# Zymomonas mobilis ZMO0169 Short-chain dehydrogenase/reductase SDR

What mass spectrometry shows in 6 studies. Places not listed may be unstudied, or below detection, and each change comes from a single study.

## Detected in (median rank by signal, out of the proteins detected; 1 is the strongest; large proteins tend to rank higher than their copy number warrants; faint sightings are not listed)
cultured cells	#240 of 1500 (6 studies, 200 to 370)

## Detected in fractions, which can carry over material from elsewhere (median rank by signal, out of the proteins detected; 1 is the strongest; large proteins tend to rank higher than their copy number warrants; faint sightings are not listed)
cultured cells, culture medium	#320 of 1200 (1 study)

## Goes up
cellobiose-adapted growth vs glucose growth [cell pellets of Zymomonas mobilis ZM4 expressing Caulobacter crescentus glycosyl hydrolase GH3]: 1.9-fold (n=3)
25% hydrolysate vs minimal medium [Zymomonas mobilis ZM4 cultures grown anaerobically]: 2.3-fold (n=3)
50% hydrolysate vs minimal medium [Zymomonas mobilis ZM4 cultures grown anaerobically]: 3-fold (n=3)
100% hydrolysate vs minimal medium [Zymomonas mobilis ZM4 cultures grown anaerobically]: 3.9-fold (n=3)
0.1 M isobutanol vs untreated minimal medium [Zymomonas mobilis ZM4 cultures grown anaerobically]: 1.6-fold (n=4)
0.15 M isobutanol vs untreated minimal medium [Zymomonas mobilis ZM4 cultures grown anaerobically]: 1.8-fold (n=4)